## Polar metabolites in dog ileum compared with duodenum

Samples were taken from the duodenum and the ileum of the same dogs, euthanized for unrelated reasons, and polar metabolites were measured by hydrophilic-interaction LC-MS in positive mode. The ileum lies at the end of the small intestine, after most nutrient absorption has taken place.

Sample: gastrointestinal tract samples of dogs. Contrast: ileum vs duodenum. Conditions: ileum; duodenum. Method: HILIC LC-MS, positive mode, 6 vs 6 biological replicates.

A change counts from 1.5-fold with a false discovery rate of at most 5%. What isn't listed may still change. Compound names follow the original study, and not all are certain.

Of 27 compounds tested, 3 were higher and 6 lower in “ileum” than in “duodenum”.

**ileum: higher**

| name | factor | replicates agreeing |
| --- | --- | --- |
| Dihydrosphingosine | 11× | 6/6 |
| CAR 16:2 | 3.3× | 6/6 |

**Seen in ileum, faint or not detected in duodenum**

| metabolite | replicates detected |
| --- | --- |
| Tyramine | 5/6 |

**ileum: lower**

| compound | factor | replicates agreeing |
| --- | --- | --- |
| Cytidine | 18× | 6/6 |
| PE 38:4 | 18× | 6/6 |
| Adenosine | 8.1× | 6/6 |
| Serine | 4.1× | 6/6 |
| Aspartic acid | 3.7× | 5/6 |
| Carnitine | 3.2× | 5/6 |

Cytidine, PE 38:4, adenosine, serine and aspartate are lower in the ileum, consistent with uptake of nutrients and nucleosides further up the small intestine. Dihydrosphingosine is higher, and tyramine was not detected in the duodenum.